C6TF02 (Aminomethyltransferase), Glycine max

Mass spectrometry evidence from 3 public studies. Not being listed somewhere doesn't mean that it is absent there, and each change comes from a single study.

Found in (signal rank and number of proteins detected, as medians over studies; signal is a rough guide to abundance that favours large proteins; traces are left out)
• seed: no. 710 of 3500 (1 study)
• radicle: no. 1700 of 3100 (1 study)
• root: no. 2900 of 5500 (1 study)